**Saccharomyces cerevisiae PET100 (Protein PET100, mitochondrial) [P38958]**

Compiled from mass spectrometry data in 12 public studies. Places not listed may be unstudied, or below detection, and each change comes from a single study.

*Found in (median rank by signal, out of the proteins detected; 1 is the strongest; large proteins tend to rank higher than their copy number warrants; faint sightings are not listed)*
- cultured cells: no. 2300 of 4300 (7 studies, 1100 to 3200)

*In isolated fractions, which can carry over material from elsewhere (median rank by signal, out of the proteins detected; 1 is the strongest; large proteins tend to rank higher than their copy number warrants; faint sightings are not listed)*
- cultured cells, mitochondria: no. 670 of 3300 (2 studies, 260 to 1100)

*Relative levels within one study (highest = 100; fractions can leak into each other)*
- fractions of cultured cells: 1,000 g pellet 100, 3,000 g pellet 74, 6,000 g pellet 32

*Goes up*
- ethanol vs glucose as carbon source, wild type — Saccharomyces cerevisiae cells — quantified only in WT ethanol (n=4)

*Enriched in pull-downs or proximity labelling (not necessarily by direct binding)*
- Psd1-His vs untagged wild type — Psd1-His containing complexes from mitochondria of Saccharomyces cerevisiae — 5.9x (n=4)
- intermembrane space APEX vs no APEX, wild type — streptavidin pull-downs of biotinylated proteins from isolated mitochondria of Saccharomyces cerevisiae — quantified only in WT IMS-APEX (n=4)